# Proteome of a mixed lysate of Sphingomonas sp. Leaf257 and Rhizobium sp. Leaf68 washed from separately colonised Arabidopsis thaliana leaves (rows 1–200 of 4403)

Gnotobiotic Arabidopsis thaliana plants were colonised with either the leaf isolate Sphingomonas sp. Leaf257 or Rhizobium sp. Leaf68 alone and grown for 11 days. The bacteria were then washed off the leaves. Cells from the two mono-colonised populations were lysed and digested separately, then combined into an artificial mixture. This mixture serves as a reference for plants co-colonised by both strains, because it has a similar sample complexity.

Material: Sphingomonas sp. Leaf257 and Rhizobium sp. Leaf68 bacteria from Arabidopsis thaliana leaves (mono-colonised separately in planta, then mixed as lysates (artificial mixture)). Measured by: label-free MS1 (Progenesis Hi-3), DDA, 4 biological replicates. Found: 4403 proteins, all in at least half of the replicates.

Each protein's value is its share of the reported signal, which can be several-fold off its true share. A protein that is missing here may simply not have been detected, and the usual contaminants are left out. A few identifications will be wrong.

1. 1736309.3.peg.552 – Outer membrane protein A precursor from Sphingomonas sp. Leaf257 — 150000 ppm
2. 1736309.3.peg.136 – hypothetical protein from Sphingomonas sp. Leaf257 — 42000 ppm
3. 1736309.3.peg.3141 – hypothetical protein from Sphingomonas sp. Leaf257 — 15000 ppm
4. 1736309.3.peg.449 – Translation elongation factor Tu from Sphingomonas sp. Leaf257 — 14000 ppm
5. 1736231.3.peg.2077 – Translation elongation factor Tu from Rhizobium sp. Leaf68 — 11000 ppm
6. 1736309.3.peg.1753 – Manganese catalase (EC 1.11.1.6) from Sphingomonas sp. Leaf257 — 10000 ppm
7. 1736309.3.peg.2977 – hypothetical protein from Sphingomonas sp. Leaf257 — 10000 ppm
8. 1736309.3.peg.3167 – LSU ribosomal protein L7p/L12p (P1/P2) from Sphingomonas sp. Leaf257 — 7800 ppm
9. 1736309.3.peg.1973 – Intracellular protease from Sphingomonas sp. Leaf257 — 6800 ppm
10. 1736309.3.peg.316 – MotA/TolQ/ExbB proton channel family protein from Sphingomonas sp. Leaf257 — 6700 ppm
11. 1736309.3.peg.2798 – hypothetical protein from Sphingomonas sp. Leaf257 — 6400 ppm
12. 1736309.3.peg.3269 – Dihydrolipoamide succinyltransferase component (E2) of 2-oxoglutarate dehydrogenase complex (EC 2.3.1.61) from Sphingomonas sp. Leaf257 — 5600 ppm
13. 1736231.3.peg.4494 – Outer membrane protein from Rhizobium sp. Leaf68 — 5300 ppm
14. 1736231.3.peg.4390 – L-cystine ABC transporter, substrate-binding protein TcyA from Rhizobium sp. Leaf68 — 5200 ppm
15. 1736309.3.peg.2444 – hypothetical protein from Sphingomonas sp. Leaf257 — 5200 ppm
16. 1736309.3.peg.703 – Heat shock protein 10 kDa family chaperone GroES from Sphingomonas sp. Leaf257 — 5000 ppm
17. 1736309.3.peg.1897 – Dihydrolipoamide acetyltransferase component of pyruvate dehydrogenase complex (EC 2.3.1.12) from Sphingomonas sp. Leaf257 — 5000 ppm
18. 1736309.3.peg.3613 – hypothetical protein from Sphingomonas sp. Leaf257 — 4400 ppm
19. 1736309.3.peg.776 – TonB-dependent receptor from Sphingomonas sp. Leaf257 — 4400 ppm
20. 1736231.3.peg.2923 – T6SS component Hcp from Rhizobium sp. Leaf68 — 4400 ppm
21. 1736309.3.peg.704 – Heat shock protein 60 kDa family chaperone GroEL from Sphingomonas sp. Leaf257 — 4300 ppm
22. 1736309.3.peg.1570 – Threonine dehydrogenase and related Zn-dependent dehydrogenases from Sphingomonas sp. Leaf257 — 4000 ppm
23. 1736309.3.peg.4119 – hypothetical protein from Sphingomonas sp. Leaf257 — 3700 ppm
24. 1736309.3.peg.3265 – Malate dehydrogenase (EC 1.1.1.37) from Sphingomonas sp. Leaf257 — 3600 ppm
25. 1736309.3.peg.1819 – Ketol-acid reductoisomerase (NADP(+)) (EC 1.1.1.86) from Sphingomonas sp. Leaf257 — 3500 ppm
26. 1736309.3.peg.2564 – TonB-dependent receptor from Sphingomonas sp. Leaf257 — 3500 ppm
27. 1736309.3.peg.1752 – Protein YciE from Sphingomonas sp. Leaf257 — 3400 ppm
28. 1736309.3.peg.1954 – Transketolase (EC 2.2.1.1) from Sphingomonas sp. Leaf257 — 3300 ppm
29. 1736309.3.peg.4112 – Glutamine synthetase type I (EC 6.3.1.2) from Sphingomonas sp. Leaf257 — 3200 ppm
30. 1736309.3.peg.1834 – SWIB/MDM2 domain-containing proteins from Sphingomonas sp. Leaf257 — 3100 ppm
31. 1736309.3.peg.3828 – Alcohol dehydrogenase (EC 1.1.1.1) from Sphingomonas sp. Leaf257 — 3100 ppm
32. 1736231.3.peg.2499 – Alkyl hydroperoxide reductase subunit C-like protein from Rhizobium sp. Leaf68 — 3100 ppm
33. 1736309.3.peg.1689 – Superoxide dismutase from Sphingomonas sp. Leaf257 — 3000 ppm
34. 1736309.3.peg.3267 – Succinyl-CoA ligase from Sphingomonas sp. Leaf257 — 2900 ppm
35. 1736309.3.peg.3270 – Dihydrolipoamide dehydrogenase of 2-oxoglutarate dehydrogenase (EC 1.8.1.4) from Sphingomonas sp. Leaf257 — 2900 ppm
36. 1736309.3.peg.1797 – Cell division trigger factor (EC 5.2.1.8) from Sphingomonas sp. Leaf257 — 2900 ppm
37. 1736231.3.peg.1003 – Heat shock protein 60 kDa family chaperone GroEL from Rhizobium sp. Leaf68 — 2800 ppm
38. 1736309.3.peg.3628 – Adenosylhomocysteinase (EC 3.3.1.1) from Sphingomonas sp. Leaf257 — 2800 ppm
39. 1736309.3.peg.2425 – Non-heme chloroperoxidase (EC 1.11.1.10) from Sphingomonas sp. Leaf257 — 2800 ppm
40. 1736309.3.peg.2054 – Glutathione-dependent formaldehyde dehydrogenase from Sphingomonas sp. Leaf257 — 2700 ppm
41. 1736309.3.peg.4223 – Outer membrane protein H precursor from Sphingomonas sp. Leaf257 — 2700 ppm
42. 1736309.3.peg.41 – TonB-dependent receptor from Sphingomonas sp. Leaf257 — 2700 ppm
43. 1736309.3.peg.4231 – Translation elongation factor Ts from Sphingomonas sp. Leaf257 — 2700 ppm
44. 1736309.3.peg.1043 – hypothetical protein from Sphingomonas sp. Leaf257 — 2700 ppm
45. 1736309.3.peg.3790 – PDZ domain family protein from Sphingomonas sp. Leaf257 — 2700 ppm
46. 1736309.3.peg.2539 – DNA protection during starvation protein from Sphingomonas sp. Leaf257 — 2700 ppm
47. 1736309.3.peg.1531 – Catalase KatE-intracellular protease (EC 1.11.1.6) from Sphingomonas sp. Leaf257 — 2600 ppm
48. 1736309.3.peg.2028 – Chaperone protein DnaK from Sphingomonas sp. Leaf257 — 2600 ppm
49. 1736231.3.peg.79 – Pyruvate dehydrogenase E1 component beta subunit (EC 1.2.4.1) from Rhizobium sp. Leaf68 — 2500 ppm
50. 1736309.3.peg.1543 – hypothetical protein from Sphingomonas sp. Leaf257 — 2500 ppm
51. 1736309.3.peg.1751 – Oxidoreductase, short-chain dehydrogenase/reductase family from Sphingomonas sp. Leaf257 — 2500 ppm
52. 1736309.3.peg.4235 – Isocitrate dehydrogenase from Sphingomonas sp. Leaf257 — 2400 ppm
53. 1736309.3.peg.1572 – Catalase KatE-intracellular protease (EC 1.11.1.6) from Sphingomonas sp. Leaf257 — 2400 ppm
54. 1736309.3.peg.473 – hypothetical protein from Sphingomonas sp. Leaf257 — 2400 ppm
55. 1736309.3.peg.1263 – Pyruvate dehydrogenase E1 component beta subunit (EC 1.2.4.1) from Sphingomonas sp. Leaf257 — 2400 ppm
56. 1736309.3.peg.1731 – Deoxyhypusine synthase (EC 2.5.1.46) from Sphingomonas sp. Leaf257 — 2400 ppm
57. 1736309.3.peg.1965 – Aconitate hydratase (EC 4.2.1.3) from Sphingomonas sp. Leaf257 — 2300 ppm
58. 1736231.3.peg.445 – O-acetylhomoserine sulfhydrylase (EC 2.5.1.49) @ O-succinylhomoserine sulfhydrylase (EC 2.5.1.48) from Rhizobium sp. Leaf68 — 2300 ppm
59. 1736309.3.peg.1953 – Transaldolase (EC 2.2.1.2) from Sphingomonas sp. Leaf257 — 2300 ppm
60. 1736309.3.peg.924 – Transcriptional regulator from Sphingomonas sp. Leaf257 — 2200 ppm
61. 1736309.3.peg.1272 – hypothetical protein from Sphingomonas sp. Leaf257 — 2200 ppm
62. 1736309.3.peg.3704 – NAD-dependent glyceraldehyde-3-phosphate dehydrogenase (EC 1.2.1.12) from Sphingomonas sp. Leaf257 — 2200 ppm
63. 1736309.3.peg.3370 – Stress response diiron-containing protein YciF from Sphingomonas sp. Leaf257 — 2200 ppm
64. 1736309.3.peg.1959 – hypothetical protein from Sphingomonas sp. Leaf257 — 2100 ppm
65. 1736231.3.peg.640 – hypothetical protein from Rhizobium sp. Leaf68 — 2100 ppm
66. 1736309.3.peg.1978 – hypothetical protein from Sphingomonas sp. Leaf257 — 2100 ppm
67. 1736231.3.peg.4388 – Catalase-peroxidase KatG (EC 1.11.1.21) from Rhizobium sp. Leaf68 — 2100 ppm
68. 1736309.3.peg.430 – SSU ribosomal protein S5p (S2e) from Sphingomonas sp. Leaf257 — 2100 ppm
69. 1736231.3.peg.785 – Superoxide dismutase from Rhizobium sp. Leaf68 — 2000 ppm
70. 1736309.3.peg.4155 – SSU ribosomal protein S1p from Sphingomonas sp. Leaf257 — 2000 ppm
71. 1736309.3.peg.498 – D-3-phosphoglycerate dehydrogenase (EC 1.1.1.95) from Sphingomonas sp. Leaf257 — 2000 ppm
72. 1736309.3.peg.3516 – 2,5-dioxovalerate dehydrogenase (EC 1.2.1.26) from Sphingomonas sp. Leaf257 — 2000 ppm
73. 1736309.3.peg.3372 – Threonine dehydrogenase and related Zn-dependent dehydrogenases from Sphingomonas sp. Leaf257 — 1900 ppm
74. 1736309.3.peg.3145 – hypothetical protein from Sphingomonas sp. Leaf257 — 1900 ppm
75. 1736309.3.peg.3168 – LSU ribosomal protein L10p (P0) from Sphingomonas sp. Leaf257 — 1900 ppm
76. 1736309.3.peg.317 – hypothetical protein from Sphingomonas sp. Leaf257 — 1900 ppm
77. 1736309.3.peg.2360 – Cytosol aminopeptidase PepA (EC 3.4.11.1) from Sphingomonas sp. Leaf257 — 1900 ppm
78. 1736231.3.peg.1482 from Rhizobium sp. Leaf68 — 1800 ppm
79. 1736309.3.peg.2484 – Alkyl hydroperoxide reductase protein C (EC 1.11.1.15) from Sphingomonas sp. Leaf257 — 1800 ppm
80. 1736309.3.peg.1642 – Electron transfer flavoprotein, alpha subunit from Sphingomonas sp. Leaf257 — 1800 ppm
81. 1736309.3.peg.3667 – Citrate synthase (si) (EC 2.3.3.1) from Sphingomonas sp. Leaf257 — 1800 ppm
82. 1736309.3.peg.315 – Biopolymer transport protein ExbD/TolR from Sphingomonas sp. Leaf257 — 1800 ppm
83. 1736231.3.peg.3698 – Malate dehydrogenase (EC 1.1.1.37) from Rhizobium sp. Leaf68 — 1800 ppm
84. 1736309.3.peg.1952 – 6-phosphogluconate dehydrogenase, decarboxylating (EC 1.1.1.44) from Sphingomonas sp. Leaf257 — 1800 ppm
85. 1736309.3.peg.444 – LSU ribosomal protein L2p (L8e) from Sphingomonas sp. Leaf257 — 1800 ppm
86. 1736231.3.peg.3105 – Fructose ABC transporter, substrate-binding component FrcB from Rhizobium sp. Leaf68 — 1700 ppm
87. 1736231.3.peg.635 – Outer membrane protein from Rhizobium sp. Leaf68 — 1700 ppm
88. 1736309.3.peg.1509 – Succinate dehydrogenase flavoprotein subunit (EC 1.3.5.1) from Sphingomonas sp. Leaf257 — 1700 ppm
89. 1736309.3.peg.4199 – hypothetical protein from Sphingomonas sp. Leaf257 — 1700 ppm
90. 1736309.3.peg.2760 – TonB-dependent receptor from Sphingomonas sp. Leaf257 — 1700 ppm
91. 1736231.3.peg.3681 – ATP synthase alpha chain (EC 3.6.3.14) from Rhizobium sp. Leaf68 — 1700 ppm
92. 1736309.3.peg.3929 – Ribosome hibernation promoting factor Hpf from Sphingomonas sp. Leaf257 — 1700 ppm
93. 1736231.3.peg.155 – hypothetical protein from Rhizobium sp. Leaf68 — 1600 ppm
94. 1736309.3.peg.1925 – NAD(P)H dehydrogenase (quinone), Type IV (EC 1.6.5.2) from Sphingomonas sp. Leaf257 — 1600 ppm
95. 1736309.3.peg.917 from Sphingomonas sp. Leaf257 — 1600 ppm
96. 1736309.3.peg.338 – DNA-directed RNA polymerase alpha subunit (EC 2.7.7.6) from Sphingomonas sp. Leaf257 — 1600 ppm
97. 1736309.3.peg.3332 – Alcohol dehydrogenase (EC 1.1.1.1) from Sphingomonas sp. Leaf257 — 1600 ppm
98. 1736309.3.peg.433 – SSU ribosomal protein S8p (S15Ae) from Sphingomonas sp. Leaf257 — 1600 ppm
99. 1736309.3.peg.2651 – hypothetical protein from Sphingomonas sp. Leaf257 — 1500 ppm
100. 1736309.3.peg.495 – Adenylosuccinate synthetase (EC 6.3.4.4) from Sphingomonas sp. Leaf257 — 1500 ppm
101. 1736309.3.peg.984 – Polyribonucleotide nucleotidyltransferase (EC 2.7.7.8) from Sphingomonas sp. Leaf257 — 1500 ppm
102. 1736231.3.peg.1150 – Proline dehydrogenase (EC 1.5.5.2) / Delta-1-pyrroline-5-carboxylate dehydrogenase (EC 1.2.1.88) from Rhizobium sp. Leaf68 — 1500 ppm
103. 1736309.3.peg.2428 – hypothetical protein from Sphingomonas sp. Leaf257 — 1500 ppm
104. 1736231.3.peg.1821 – Aldehyde dehydrogenase (EC 1.2.1.3) from Rhizobium sp. Leaf68 — 1500 ppm
105. 1736309.3.peg.3254 – Periplasmic aromatic aldehyde oxidoreductase, molybdenum binding subunit YagR from Sphingomonas sp. Leaf257 — 1500 ppm
106. 1736231.3.peg.3694 – Dihydrolipoamide succinyltransferase component (E2) of 2-oxoglutarate dehydrogenase complex (EC 2.3.1.61) from Rhizobium sp. Leaf68 — 1400 ppm
107. 1736309.3.peg.451 – SSU ribosomal protein S7p (S5e) from Sphingomonas sp. Leaf257 — 1400 ppm
108. 1736309.3.peg.852 – Serine hydroxymethyltransferase (EC 2.1.2.1) from Sphingomonas sp. Leaf257 — 1400 ppm
109. 1736231.3.peg.80 – Dihydrolipoamide acetyltransferase component of pyruvate dehydrogenase complex (EC 2.3.1.12) from Rhizobium sp. Leaf68 — 1400 ppm
110. 1736309.3.peg.3268 – 2-oxoglutarate dehydrogenase E1 component (EC 1.2.4.2) from Sphingomonas sp. Leaf257 — 1400 ppm
111. 1736309.3.peg.1900 – Putative formate dehydrogenase oxidoreductase protein from Sphingomonas sp. Leaf257 — 1400 ppm
112. 1736231.3.peg.3679 – ATP synthase beta chain (EC 3.6.3.14) from Rhizobium sp. Leaf68 — 1400 ppm
113. 1736309.3.peg.135 – Putative oxidoreductase YncB from Sphingomonas sp. Leaf257 — 1400 ppm
114. 1736309.3.peg.3125 – HtrA protease/chaperone protein from Sphingomonas sp. Leaf257 — 1400 ppm
115. 1736231.3.peg.4017 – hypothetical protein from Rhizobium sp. Leaf68 — 1400 ppm
116. 1736231.3.peg.2098 – LSU ribosomal protein L30p (L7e) from Rhizobium sp. Leaf68 — 1400 ppm
117. 1736231.3.peg.54 – Glutamine synthetase type I (EC 6.3.1.2) from Rhizobium sp. Leaf68 — 1400 ppm
118. 1736231.3.peg.3558 – Nitrilotriacetate monooxygenase component A (EC 1.14.13.-) from Rhizobium sp. Leaf68 — 1400 ppm
119. 1736309.3.peg.3639 – Aspartate-semialdehyde dehydrogenase (EC 1.2.1.11) from Sphingomonas sp. Leaf257 — 1400 ppm
120. 1736309.3.peg.3111 – hypothetical protein from Sphingomonas sp. Leaf257 — 1400 ppm
121. 1736231.3.peg.78 – Pyruvate dehydrogenase E1 component alpha subunit (EC 1.2.4.1) from Rhizobium sp. Leaf68 — 1400 ppm
122. 1736231.3.peg.1685 – L-arabinose ABC transporter, substrate-binding protein AraF from Rhizobium sp. Leaf68 — 1300 ppm
123. 1736231.3.peg.4430 – Outer membrane protein from Rhizobium sp. Leaf68 — 1300 ppm
124. 1736309.3.peg.440 – LSU ribosomal protein L16p (L10e) from Sphingomonas sp. Leaf257 — 1300 ppm
125. 1736309.3.peg.450 – Translation elongation factor G from Sphingomonas sp. Leaf257 — 1300 ppm
126. 1736309.3.peg.368 – hypothetical protein from Sphingomonas sp. Leaf257 — 1300 ppm
127. 1736309.3.peg.349 – ATP synthase beta chain (EC 3.6.3.14) from Sphingomonas sp. Leaf257 — 1300 ppm
128. 1736231.3.peg.2080 – LSU ribosomal protein L3p (L3e) from Rhizobium sp. Leaf68 — 1300 ppm
129. 1736231.3.peg.4547 – Phosphate ABC transporter, substrate-binding protein PstS (TC 3.A.1.7.1) from Rhizobium sp. Leaf68 — 1300 ppm
130. 1736309.3.peg.631 – Pyruvate dehydrogenase (quinone) (EC 1.2.5.1) from Sphingomonas sp. Leaf257 — 1300 ppm
131. 1736231.3.peg.834 – Sulfate and thiosulfate binding protein CysP from Rhizobium sp. Leaf68 — 1300 ppm
132. 1736309.3.peg.447 – LSU ribosomal protein L3p (L3e) from Sphingomonas sp. Leaf257 — 1300 ppm
133. 1736309.3.peg.886 – TonB-dependent receptor from Sphingomonas sp. Leaf257 — 1200 ppm
134. 1736309.3.peg.2439 – Cytochrome O ubiquinol oxidase subunit II (EC 1.10.3.-) from Sphingomonas sp. Leaf257 — 1200 ppm
135. 1736309.3.peg.352 – ATP synthase alpha chain (EC 3.6.3.14) from Sphingomonas sp. Leaf257 — 1200 ppm
136. 1736309.3.peg.1794 – ATP-dependent Clp protease proteolytic subunit ClpP (EC 3.4.21.92) from Sphingomonas sp. Leaf257 — 1200 ppm
137. 1736309.3.peg.1682 – SSU ribosomal protein S16p from Sphingomonas sp. Leaf257 — 1200 ppm
138. 1736309.3.peg.3198 – hypothetical protein from Sphingomonas sp. Leaf257 — 1200 ppm
139. 1736309.3.peg.68 – hypothetical protein from Sphingomonas sp. Leaf257 — 1200 ppm
140. 1736309.3.peg.3161 – DNA-directed RNA polymerase beta' subunit (EC 2.7.7.6) from Sphingomonas sp. Leaf257 — 1200 ppm
141. 1736231.3.peg.3697 – Succinyl-CoA ligase from Rhizobium sp. Leaf68 — 1200 ppm
142. 1736309.3.peg.851 – hypothetical protein from Sphingomonas sp. Leaf257 — 1200 ppm
143. 1736231.3.peg.1002 – Heat shock protein 10 kDa family chaperone GroES from Rhizobium sp. Leaf68 — 1200 ppm
144. 1736309.3.peg.2021 – LSU ribosomal protein L25p from Sphingomonas sp. Leaf257 — 1100 ppm
145. 1736231.3.peg.1513 – NADP-dependent glyceraldehyde-3-phosphate dehydrogenase (EC 1.2.1.13) @ NAD-dependent glyceraldehyde-3-phosphate dehydrogenase (EC 1.2.1.12) from Rhizobium sp. Leaf68 — 1100 ppm
146. 1736309.3.peg.1041 – hypothetical protein from Sphingomonas sp. Leaf257 — 1100 ppm
147. 1736231.3.peg.3983 – Alkanesulfonate ABC transporter substrate-binding protein SsuA from Rhizobium sp. Leaf68 — 1100 ppm
148. 1736309.3.peg.688 – hypothetical protein from Sphingomonas sp. Leaf257 — 1100 ppm
149. 1736309.3.peg.2218 – hypothetical protein from Sphingomonas sp. Leaf257 — 1100 ppm
150. 1736309.3.peg.2008 – hypothetical protein from Sphingomonas sp. Leaf257 — 1100 ppm
151. 1736309.3.peg.1746 – Long-chain-fatty-acid--CoA ligase (EC 6.2.1.3) from Sphingomonas sp. Leaf257 — 1100 ppm
152. 1736309.3.peg.3373 – cyclase/dehydrase from Sphingomonas sp. Leaf257 — 1100 ppm
153. 1736231.3.peg.1210 – LSU ribosomal protein L11p (L12e) from Rhizobium sp. Leaf68 — 1100 ppm
154. 1736309.3.peg.3443 – Glucose-6-phosphate 1-dehydrogenase (EC 1.1.1.49) from Sphingomonas sp. Leaf257 — 1100 ppm
155. 1736309.3.peg.431 – LSU ribosomal protein L18p (L5e) from Sphingomonas sp. Leaf257 — 1100 ppm
156. 1736309.3.peg.3452 – Acyl carrier protein from Sphingomonas sp. Leaf257 — 1100 ppm
157. 1736231.3.peg.345 – L-amino acid ABC transporter (Glu/Asp/His/...), substrate-binding protein AapJ from Rhizobium sp. Leaf68 — 1000 ppm
158. 1736309.3.peg.3192 – Acetyl-CoA acetyltransferase (EC 2.3.1.9) from Sphingomonas sp. Leaf257 — 1000 ppm
159. 1736231.3.peg.2151 – Isocitrate dehydrogenase from Rhizobium sp. Leaf68 — 1000 ppm
160. 1736231.3.peg.858 – Periplasmic thiol:disulfide interchange protein DsbA from Rhizobium sp. Leaf68 — 1000 ppm
161. 1736309.3.peg.429 – LSU ribosomal protein L30p (L7e) from Sphingomonas sp. Leaf257 — 990 ppm
162. 1736309.3.peg.3272 – Pyruvate kinase (EC 2.7.1.40) from Sphingomonas sp. Leaf257 — 990 ppm
163. 1736309.3.peg.2637 – TonB-dependent receptor from Sphingomonas sp. Leaf257 — 990 ppm
164. 1736309.3.peg.1260 – Cysteine synthase (EC 2.5.1.47) from Sphingomonas sp. Leaf257 — 980 ppm
165. 1736309.3.peg.3160 – DNA-directed RNA polymerase beta subunit (EC 2.7.7.6) from Sphingomonas sp. Leaf257 — 980 ppm
166. 1736309.3.peg.314 – Biopolymer transport protein ExbD/TolR from Sphingomonas sp. Leaf257 — 970 ppm
167. 1736309.3.peg.1525 – TonB-dependent receptor from Sphingomonas sp. Leaf257 — 970 ppm
168. 1736231.3.peg.1197 – Translation elongation factor G from Rhizobium sp. Leaf68 — 960 ppm
169. 1736309.3.peg.3621 – Thioredoxin from Sphingomonas sp. Leaf257 — 950 ppm
170. 1736231.3.peg.3220 – Methylmalonate-semialdehyde dehydrogenase (EC 1.2.1.27) from Rhizobium sp. Leaf68 — 950 ppm
171. 1736309.3.peg.1540 – hypothetical protein from Sphingomonas sp. Leaf257 — 940 ppm
172. 1736309.3.peg.3371 – Short-chain dehydrogenase/reductase SDR? from Sphingomonas sp. Leaf257 — 940 ppm
173. 1736309.3.peg.3978 – Succinyl-CoA ligase from Sphingomonas sp. Leaf257 — 940 ppm
174. 1736309.3.peg.768 – Membrane protein from Sphingomonas sp. Leaf257 — 930 ppm
175. 1736231.3.peg.3563 – ABC-type amino acid transport/signal transduction system, periplasmic component/domain from Rhizobium sp. Leaf68 — 920 ppm
176. 1736231.3.peg.4237 – SSU ribosomal protein S1p from Rhizobium sp. Leaf68 — 910 ppm
177. 1736309.3.peg.3702 – Phosphoglycerate kinase (EC 2.7.2.3) from Sphingomonas sp. Leaf257 — 900 ppm
178. 1736231.3.peg.2025 – Acetolactate synthase large subunit (EC 2.2.1.6) from Rhizobium sp. Leaf68 — 900 ppm
179. 1736309.3.peg.2985 – NADH:flavin oxidoreductases, Old Yellow Enzyme family from Sphingomonas sp. Leaf257 — 890 ppm
180. 1736231.3.peg.3377 – 2,5-dioxovalerate dehydrogenase (EC 1.2.1.26) from Rhizobium sp. Leaf68 — 890 ppm
181. 1736309.3.peg.3873 – DNA protection during starvation protein from Sphingomonas sp. Leaf257 — 880 ppm
182. 1736231.3.peg.3743 – Aconitate hydratase (EC 4.2.1.3) from Rhizobium sp. Leaf68 — 880 ppm
183. 1736231.3.peg.3347 – ABC transporter, substrate-binding protein (cluster 5, nickel/peptides/opines) from Rhizobium sp. Leaf68 — 880 ppm
184. 1736231.3.peg.1136 – Sulfate and thiosulfate binding protein CysP from Rhizobium sp. Leaf68 — 880 ppm
185. 1736309.3.peg.3240 – hypothetical protein from Sphingomonas sp. Leaf257 — 870 ppm
186. 1736231.3.peg.2082 – LSU ribosomal protein L23p (L23Ae) from Rhizobium sp. Leaf68 — 870 ppm
187. 1736231.3.peg.1540 – Tol-Pal system peptidoglycan-associated lipoprotein PAL from Rhizobium sp. Leaf68 — 860 ppm
188. 1736309.3.peg.3025 – Peptidyl-prolyl cis-trans isomerase (EC 5.2.1.8) from Sphingomonas sp. Leaf257 — 850 ppm
189. 1736231.3.peg.436 – DNA-binding protein HU-beta from Rhizobium sp. Leaf68 — 840 ppm
190. 1736309.3.peg.3037 – Electron transfer flavoprotein, alpha subunit from Sphingomonas sp. Leaf257 — 840 ppm
191. 1736231.3.peg.3532 – hypothetical protein from Rhizobium sp. Leaf68 — 840 ppm
192. 1736309.3.peg.1471 – LSU ribosomal protein L1p (L10Ae) from Sphingomonas sp. Leaf257 — 840 ppm
193. 1736231.3.peg.1042 – Cell-division control histidine kinase PdhS from Rhizobium sp. Leaf68 — 840 ppm
194. 1736231.3.peg.3054 – Ribosome hibernation promoting factor Hpf from Rhizobium sp. Leaf68 — 830 ppm
195. 1736309.3.peg.1544 – DNA protection during starvation protein from Sphingomonas sp. Leaf257 — 830 ppm
196. 1736231.3.peg.1241 – Transaldolase (EC 2.2.1.2) from Rhizobium sp. Leaf68 — 830 ppm
197. 1736231.3.peg.564 – SSU ribosomal protein S6p from Rhizobium sp. Leaf68 — 830 ppm
198. 1736309.3.peg.4221 – LSU ribosomal protein L31p @ LSU ribosomal protein L31p, zinc-independent from Sphingomonas sp. Leaf257 — 830 ppm
199. 1736231.3.peg.1208 – LSU ribosomal protein L10p (P0) from Rhizobium sp. Leaf68 — 820 ppm
200. 1736309.3.peg.2797 – DNA polymerase III beta subunit (EC 2.7.7.7) from Sphingomonas sp. Leaf257 — 820 ppm

The highest-ranked protein is Sphingomonas outer membrane protein A. Both strains' elongation factor Tu rank near the top, alongside Rhizobium proteins such as an L-cystine ABC transporter binding protein and the type VI secretion component Hcp. Each species' share of the list depends on how the two digests were mixed, so levels are best compared within a strain rather than between them.